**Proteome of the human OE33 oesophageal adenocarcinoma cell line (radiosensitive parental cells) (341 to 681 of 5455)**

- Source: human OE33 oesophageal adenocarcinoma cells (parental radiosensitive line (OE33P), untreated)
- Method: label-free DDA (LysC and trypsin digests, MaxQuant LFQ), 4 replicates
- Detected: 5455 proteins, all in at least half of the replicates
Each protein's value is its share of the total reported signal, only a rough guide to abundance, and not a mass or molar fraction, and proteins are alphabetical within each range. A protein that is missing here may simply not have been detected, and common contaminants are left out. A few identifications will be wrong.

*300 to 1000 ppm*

| gene | protein |
| --- | --- |
| AARS1 | Alanine--tRNA ligase, cytoplasmic |
| ACADVL | Very long-chain specific acyl-CoA dehydrogenase, mitochondrial |
| ACO2 | Aconitate hydratase, mitochondrial |
| ACTL8 | Actin-like protein 8 |
| ACTR2 | Actin-related protein 2 |
| ADAR | Double-stranded RNA-specific adenosine deaminase |
| AKR1B1 | Aldo-keto reductase family 1 member B1 |
| ANP32A | Acidic leucine-rich nuclear phosphoprotein 32 family member A |
| ANXA4 | Annexin A4 |
| ANXA7 | Annexin A7 |
| AP1G1 | AP-1 complex subunit gamma-1 |
| AP2A1 | AP-2 complex subunit alpha-1 |
| AP2B1 | AP-2 complex subunit beta |
| APEX1 | DNA repair nuclease/redox regulator APEX1 |
| APMAP | Adipocyte plasma membrane-associated protein |
| ARCN1 | Coatomer subunit delta |
| ARF3 | ADP-ribosylation factor 3 |
| ARHGDIA | Rho GDP-dissociation inhibitor 1 |
| ARPC2 | Actin-related protein 2/3 complex subunit 2 |
| ARPC4 | Actin-related protein 2/3 complex subunit 4 |
| ATAD3A | ATPase family AAA domain-containing protein 3A |
| BAG6 | Large proline-rich protein BAG6 |
| BAIAP2L1 | BAR/IMD domain-containing adapter protein 2-like 1 |
| BANF1 | Barrier-to-autointegration factor |
| BCAP31 | B-cell receptor-associated protein 31 |
| BOP1 | Ribosome biogenesis protein BOP1 |
| BUB3 | Mitotic checkpoint protein BUB3 |
| CACYBP | Calcyclin-binding protein |
| CAND1 | Cullin-associated NEDD8-dissociated protein 1 |
| CAP1 | Adenylyl cyclase-associated protein 1 |
| CAPNS1 | Calpain small subunit 1 |
| CAPRIN1 | Caprin-1 |
| CDH1 | Cadherin-1 |
| CHD4 | Chromodomain-helicase-DNA-binding protein 4 |
| COMT | Catechol O-methyltransferase |
| COPB1 | Coatomer subunit beta |
| COPE | Coatomer subunit epsilon |
| COPG1 | Coatomer subunit gamma-1 |
| CORO1C | Coronin-1C |
| COTL1 | Coactosin-like protein |
| COX4I1 | Cytochrome c oxidase subunit 4 isoform 1, mitochondrial |
| COX5A | Cytochrome c oxidase subunit 5A, mitochondrial |
| CPNE3 | Copine-3 |
| CRABP2 | Cellular retinoic acid-binding protein 2 |
| CSNK2B | Casein kinase II subunit beta |
| CTSC | Dipeptidyl peptidase 1 |
| CTTN | Src substrate cortactin |
| CYB5B | Cytochrome b5 type B |
| CYB5R3 | NADH-cytochrome b5 reductase 3 |
| CYFIP1 | Cytoplasmic FMR1-interacting protein 1 |
| CYRIB | CYFIP-related Rac1 interactor B |
| DAD1 | Dolichyl-diphosphooligosaccharide--protein glycosyltransferase subunit DAD1 |
| DCTPP1 | dCTP pyrophosphatase 1 |
| DDX1 | ATP-dependent RNA helicase DDX1 |
| DDX17 | Probable ATP-dependent RNA helicase DDX17 |
| DDX18 | ATP-dependent RNA helicase DDX18 |
| DHX15 | ATP-dependent RNA helicase DHX15 |
| DKC1 | H/ACA ribonucleoprotein complex subunit DKC1 |
| DSTN | Destrin |
| DUT | Deoxyuridine 5'-triphosphate nucleotidohydrolase, mitochondrial |
| DYNLL1 | Dynein light chain 1, cytoplasmic |
| ECHS1 | Enoyl-CoA hydratase, mitochondrial |
| EFHD2 | EF-hand domain-containing protein D2 |
| EFTUD2 | 116 kDa U5 small nuclear ribonucleoprotein component |
| EHD1 | EH domain-containing protein 1 |
| EIF1/EIF1B | Eukaryotic translation initiation factor 1 |
| EIF2S2 | Eukaryotic translation initiation factor 2 subunit 2 |
| EIF2S3/EIF2S3B | Eukaryotic translation initiation factor 2 subunit 3 |
| EIF3C/EIF3CL | Eukaryotic translation initiation factor 3 subunit C |
| EIF3D | Eukaryotic translation initiation factor 3 subunit D |
| EIF3F | Eukaryotic translation initiation factor 3 subunit F |
| EIF3K | Eukaryotic translation initiation factor 3 subunit K |
| EIF3L | Eukaryotic translation initiation factor 3 subunit L |
| EIF3M | Eukaryotic translation initiation factor 3 subunit M |
| EIF4H | Eukaryotic translation initiation factor 4H |
| EIF5 | Eukaryotic translation initiation factor 5 |
| EIF5A/EIF5AL1 | Eukaryotic translation initiation factor 5A-1 |
| EIF5B | Eukaryotic translation initiation factor 5B |
| EPB41L1 | Band 4.1-like protein 1 |
| EPPK1 | Epiplakin |
| ERO1A | ERO1-like protein alpha |
| ESYT1 | Extended synaptotagmin-1 |
| FAM83H | Protein FAM83H |
| FARSB | Phenylalanine--tRNA ligase beta subunit |
| FEN1 | Flap endonuclease 1 |
| FKBP4 | Peptidyl-prolyl cis-trans isomerase FKBP4 |
| G3BP2 | Ras GTPase-activating protein-binding protein 2 |
| GARS1 | Glycine--tRNA ligase |
| GLG1 | Golgi apparatus protein 1 |
| GLRX3 | Glutaredoxin-3 |
| GMPS | GMP synthase [glutamine-hydrolyzing] |
| GNB2 | Guanine nucleotide-binding protein G(I)/G(S)/G(T) subunit beta-2 |
| GOT1 | Aspartate aminotransferase, cytoplasmic |
| GPRC5A | Retinoic acid-induced protein 3 |
| GRB7 | Growth factor receptor-bound protein 7 |
| GSPT1 | Eukaryotic peptide chain release factor GTP-binding subunit ERF3A |
| GSTO1 | Glutathione S-transferase omega-1 |
| GTF2I | General transcription factor II-I |
| GTPBP4 | GTP-binding protein 4 |
| HADHB | Trifunctional enzyme subunit beta, mitochondrial |
| HDGF | Hepatoma-derived growth factor |
| HDLBP | Vigilin |
| HM13 | Signal peptide peptidase |
| HMGA1 | High mobility group protein HMG-I/HMG-Y |
| HMOX2 | Heme oxygenase 2 |
| HNRNPA0 | Heterogeneous nuclear ribonucleoprotein A0 |
| HNRNPAB | Heterogeneous nuclear ribonucleoprotein A/B |
| HNRNPH3 | Heterogeneous nuclear ribonucleoprotein H3 |
| HNRNPR | Heterogeneous nuclear ribonucleoprotein R |
| HNRNPUL2 | Heterogeneous nuclear ribonucleoprotein U-like protein 2 |
| HUWE1 | E3 ubiquitin-protein ligase HUWE1 |
| HYOU1 | Hypoxia up-regulated protein 1 |
| IARS1 | Isoleucine--tRNA ligase, cytoplasmic |
| IDE | Insulin-degrading enzyme |
| IPO4 | Importin-4 |
| IPO7 | Importin-7 |
| ITGB4 | Integrin beta-4 |
| KARS1 | Lysine--tRNA ligase |
| KHDRBS1 | KH domain-containing, RNA-binding, signal transduction-associated protein 1 |
| KHSRP | Far upstream element-binding protein 2 |
| KIF5B | Kinesin-1 heavy chain |
| LAMB1 | Laminin subunit beta-1 |
| LGALS3 | Galectin-3 |
| LRRC59 | Leucine-rich repeat-containing protein 59 |
| MACROH2A1 | Core histone macro-H2A.1 |
| MAPRE1 | Microtubule-associated protein RP/EB family member 1 |
| MAT2A | S-adenosylmethionine synthase isoform type-2 |
| MCM4 | DNA replication licensing factor MCM4 |
| MOV10 | Helicase MOV-10 |
| MRPL45 | Large ribosomal subunit protein mL45 |
| MVP | Major vault protein |
| MYBBP1A | Myb-binding protein 1A |
| MYH14 | Myosin-14 |
| MYL6 | Myosin light polypeptide 6 |
| MYO6 | Unconventional myosin-VI |
| NARS1 | Asparagine--tRNA ligase, cytoplasmic |
| NAT10 | RNA cytidine acetyltransferase |
| NCAPD2 | Condensin complex subunit 1 |
| NDUFA4 | Cytochrome c oxidase subunit NDUFA4 |
| NOMO2/NOMO3 | BOS complex subunit NOMO2 |
| NOP56 | Nucleolar protein 56 |
| NOP58 | Nucleolar protein 58 |
| NPEPPS | Puromycin-sensitive aminopeptidase |
| NSFL1C | NSFL1 cofactor p47 |
| NUDC | Nuclear migration protein nudC |
| NUP155 | Nuclear pore complex protein Nup155 |
| NUP93 | Nuclear pore complex protein Nup93 |
| OAT | Ornithine aminotransferase, mitochondrial |
| OCIAD2 | OCIA domain-containing protein 2 |
| OGDH | 2-oxoglutarate dehydrogenase complex component E1 |
| OLA1 | Obg-like ATPase 1 |
| PAFAH1B3 | Platelet-activating factor acetylhydrolase IB subunit alpha1 |
| PAICS | Bifunctional phosphoribosylaminoimidazole carboxylase/phosphoribosylaminoimidazole succinocarboxamide synthetase |
| PARK7 | Parkinson disease protein 7 |
| PARP1 | Poly [ADP-ribose] polymerase 1 |
| PBXIP1 | Pre-B-cell leukemia transcription factor-interacting protein 1 |
| PDAP1 | 28 kDa heat- and acid-stable phosphoprotein |
| PDCD11 | Protein RRP5 homolog |
| PDCD6IP | Programmed cell death 6-interacting protein |
| PDLIM1 | PDZ and LIM domain protein 1 |
| PEBP1 | Phosphatidylethanolamine-binding protein 1 |
| PGM1 | Phosphoglucomutase-1 |
| PKP3 | Plakophilin-3 |
| PLS3 | Plastin-3 |
| PNP | Purine nucleoside phosphorylase |
| PPP1CA | Serine/threonine-protein phosphatase PP1-alpha catalytic subunit |
| PPP2R1A | Serine/threonine-protein phosphatase 2A 65 kDa regulatory subunit A alpha isoform |
| PRDX3 | Thioredoxin-dependent peroxide reductase, mitochondrial |
| PRMT1 | Protein arginine N-methyltransferase 1 |
| PRMT5 | Protein arginine N-methyltransferase 5 |
| PSAP | Prosaposin |
| PSMA2 | Proteasome subunit alpha type-2 |
| PSMA4 | Proteasome subunit alpha type-4 |
| PSMA5 | Proteasome subunit alpha type-5 |
| PSMA6 | Proteasome subunit alpha type-6 |
| PSMB2 | Proteasome subunit beta type-2 |
| PSMB4 | Proteasome subunit beta type-4 |
| PSMC2 | 26S proteasome regulatory subunit 7 |
| PSMC5 | 26S proteasome regulatory subunit 8 |
| PSMC6 | 26S proteasome regulatory subunit 10B |
| PSMD11 | 26S proteasome non-ATPase regulatory subunit 11 |
| PSMD13 | 26S proteasome non-ATPase regulatory subunit 13 |
| PSMD6 | 26S proteasome non-ATPase regulatory subunit 6 |
| PSME2 | Proteasome activator complex subunit 2 |
| PSME3 | Proteasome activator complex subunit 3 |
| PUF60 | Poly(U)-binding-splicing factor PUF60 |
| PUS7 | Pseudouridylate synthase 7 homolog |
| PYGL | Glycogen phosphorylase, liver form |
| RAB14 | Ras-related protein Rab-14 |
| RAB7A | Ras-related protein Rab-7a |
| RAD23B | UV excision repair protein RAD23 homolog B |
| RALY | RNA-binding protein Raly |
| RANGAP1 | Ran GTPase-activating protein 1 |
| RBBP7 | Histone-binding protein RBBP7 |
| RBM14 | RNA-binding protein 14 |
| RBM3 | RNA-binding protein 3 |
| RBM34 | RNA-binding protein 34 |
| RHOA | Transforming protein RhoA |
| RNH1 | Ribonuclease inhibitor |
| RNPEP | Aminopeptidase B |
| RPL22 | Large ribosomal subunit protein eL22 |
| RPL29 | Large ribosomal subunit protein eL29 |
| RPL30 | Large ribosomal subunit protein eL30 |
| RPL31 | Large ribosomal subunit protein eL31 |
| RPL35 | Large ribosomal subunit protein uL29 |
| RPL37A | Large ribosomal subunit protein eL43 |
| RPS10 |  |
| RPS21 | Small ribosomal subunit protein eS21 |
| RPS23 | Small ribosomal subunit protein uS12 |
| RPS24 | Small ribosomal subunit protein eS24 |
| RPS27 | Small ribosomal subunit protein eS27 |
| RPS28 | Small ribosomal subunit protein eS28 |
| RRBP1 | Ribosome-binding protein 1 |
| RRP12 | RRP12-like protein |
| RSL1D1 | Ribosomal L1 domain-containing protein 1 |
| RTCB | RNA-splicing ligase RtcB homolog |
| RUVBL1 | RuvB-like 1 |
| SAFB | Scaffold attachment factor B1 |
| SDHA | Succinate dehydrogenase [ubiquinone] flavoprotein subunit, mitochondrial |
| SEPTIN2 | Septin-2 |
| SEPTIN7 | Septin-7 |
| SERPINB2 | Plasminogen activator inhibitor 2 |
| SERPINB5 | Serpin B5 |
| SERPINH1 | Serpin H1 |
| SHMT2 | Serine hydroxymethyltransferase, mitochondrial |
| SLIRP | SRA stem-loop-interacting RNA-binding protein, mitochondrial |
| SMARCA5 | SWI/SNF-related matrix-associated actin-dependent regulator of chromatin subfamily A member 5 |
| SMC1A | Structural maintenance of chromosomes protein 1A |
| SMC3 | Structural maintenance of chromosomes protein 3 |
| SNRNP70 | U1 small nuclear ribonucleoprotein 70 kDa |
| SNRPB/SNRPN | Small nuclear ribonucleoprotein-associated proteins B and B' |
| SNRPD2 | Small nuclear ribonucleoprotein Sm D2 |
| SRI | Sorcin |
| SRPRB | Signal recognition particle receptor subunit beta |
| SRRT | Serrate RNA effector molecule homolog |
| SRSF6 | Serine/arginine-rich splicing factor 6 |
| SSB | Lupus La protein |
| TECR | Very-long-chain enoyl-CoA reductase |
| TJP2 | Tight junction protein 2 |
| TLN1 | Talin-1 |
| TM9SF3 | Transmembrane 9 superfamily member 3 |
| TMEM33 | Transmembrane protein 33 |
| TMPO | Lamina-associated polypeptide 2, isoform alpha |
| TNPO1 | Transportin-1 |
| TOP2A | DNA topoisomerase 2-alpha |
| TPD52L2 | Tumor protein D54 |
| TPR | Nucleoprotein TPR |
| TRIM28 | Transcription intermediary factor 1-beta |
| TRMT112 | Multifunctional methyltransferase subunit TRM112-like protein |
| TSN | Translin |
| TTLL12 | Tubulin--tyrosine ligase-like protein 12 |
| TXNDC5 | Thioredoxin domain-containing protein 5 |
| U2AF2 | Splicing factor U2AF 65 kDa subunit |
| UBA6 | Ubiquitin-like modifier-activating enzyme 6 |
| UBQLN1 | Ubiquilin-1 |
| UBR4 | E3 ubiquitin-protein ligase UBR4 |
| UGDH | UDP-glucose 6-dehydrogenase |
| UGGT1 | UDP-glucose:glycoprotein glucosyltransferase 1 |
| UPF1 | Regulator of nonsense transcripts 1 |
| UQCRC1 | Cytochrome b-c1 complex subunit 1, mitochondrial |
| USP7 | Ubiquitin carboxyl-terminal hydrolase 7 |
| VAPA | Vesicle-associated membrane protein-associated protein A |
| XPO1 | Exportin-1 |
| XRN2 | 5'-3' exoribonuclease 2 |
| YBX3 | Y-box-binding protein 3 |

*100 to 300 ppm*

| gene | name |
| --- | --- |
| ACACA | Acetyl-CoA carboxylase 1 |
| ACO1 | Cytoplasmic aconitate hydratase |
| AIMP2 | Aminoacyl tRNA synthase complex-interacting multifunctional protein 2 |
| APOBEC3B | DNA dC->dU-editing enzyme APOBEC-3B |
| ATL3 | Atlastin-3 |
| BCLAF1 | Bcl-2-associated transcription factor 1 |
| BLVRB | Flavin reductase (NADPH) |
| CAPG | Macrophage-capping protein |
| CBX3 | Chromobox protein homolog 3 |
| CDK6 | Cyclin-dependent kinase 6 |
| COLGALT1 | Procollagen galactosyltransferase 1 |
| CSDE1 | Cold shock domain-containing protein E1 |
| DDOST | Dolichyl-diphosphooligosaccharide--protein glycosyltransferase 48 kDa subunit |
| DHRS9 | Dehydrogenase/reductase SDR family member 9 |
| DIAPH1 | Protein diaphanous homolog 1 |
| DNAJB1 | DnaJ homolog subfamily B member 1 |
| EHD4 | EH domain-containing protein 4 |
| EIF3G | Eukaryotic translation initiation factor 3 subunit G |
| EMD | Emerin |
| EPCAM | Epithelial cell adhesion molecule |
| ERH | Enhancer of rudimentary homolog |
| ERMP1 | Endoplasmic reticulum metallopeptidase 1 |
| ETF1 | Eukaryotic peptide chain release factor subunit 1 |
| EVPL | Envoplakin |
| FBL | rRNA 2'-O-methyltransferase fibrillarin |
| GART | Trifunctional purine biosynthetic protein adenosine-3 |
| GNE | Bifunctional UDP-N-acetylglucosamine 2-epimerase/N-acetylmannosamine kinase |
| HDAC2 | Histone deacetylase 2 |
| HK2 | Hexokinase-2 |
| HLA-A | HLA class I histocompatibility antigen, A alpha chain |
| HLA-C | HLA class I histocompatibility antigen, C alpha chain |
| HNRNPDL | Heterogeneous nuclear ribonucleoprotein D-like |
| HPRT1 | Hypoxanthine-guanine phosphoribosyltransferase |
| HSD17B4 | Peroxisomal multifunctional enzyme type 2 |
| IARS2 | Isoleucine--tRNA ligase, mitochondrial |
| IGF2BP3 | Insulin-like growth factor 2 mRNA-binding protein 3 |
| IMMT | MICOS complex subunit MIC60 |
| ITGB1 | Integrin beta-1 |
| LAD1 | Ladinin-1 |
| LARS1 | Leucine--tRNA ligase, cytoplasmic |
| MARS1 | Methionine--tRNA ligase, cytoplasmic |
| MIEN1 | Migration and invasion enhancer 1 |
| MYADM | Myeloid-associated differentiation marker |
| NAA15 | N-alpha-acetyltransferase 15, NatA auxiliary subunit |
| NASP | Nuclear autoantigenic sperm protein |
| NCBP1 | Nuclear cap-binding protein subunit 1 |
| NDUFS1 | NADH-ubiquinone oxidoreductase 75 kDa subunit, mitochondrial |
| NOP2 | 28S rRNA (cytosine(4447)-C(5))-methyltransferase |
| NUP205 | Nuclear pore complex protein Nup205 |
| NUP98 | Nuclear pore complex protein Nup98-Nup96 |
| PCBP2 | Poly(rC) binding protein 2 |
| PGD | 6-phosphogluconate dehydrogenase, decarboxylating |
| PPL | Periplakin |
| PSMB1 | Proteasome subunit beta type-1 |
| PTPN1 | Tyrosine-protein phosphatase non-receptor type 1 |
| PYCR1 | Pyrroline-5-carboxylate reductase 1, mitochondrial |
| RANBP2 | E3 SUMO-protein ligase RanBP2 |
| RCC2 | Protein RCC2 |
| RCN1 | Reticulocalbin-1 |
| RPL36 | Large ribosomal subunit protein eL36 |
| RPLP1 | Large ribosomal subunit protein P1 |
| SEC61A1 | Protein transport protein Sec61 subunit alpha isoform 1 |
| SEC61B | Protein transport protein Sec61 subunit beta |
| SLC25A24 | Mitochondrial adenyl nucleotide antiporter SLC25A24 |
| SMC4 | Structural maintenance of chromosomes protein 4 |
| SNRPD3 | Small nuclear ribonucleoprotein Sm D3 |
| SON | Protein SON |
| SQOR | Sulfide:quinone oxidoreductase, mitochondrial |
| ST13/ST13P5/ST13P4 | Hsc70-interacting protein |
| TJP1 | Tight junction protein 1 |
| TPM4 | Tropomyosin alpha-4 chain |
| TRA2B | Transformer-2 protein homolog beta |
| TRIP6 | Thyroid receptor-interacting protein 6 |
| TUBA1C | Tubulin alpha-1C chain |
| TXNRD1 | Thioredoxin reductase 1, cytoplasmic |
| U2SURP | U2 snRNP-associated SURP motif-containing protein |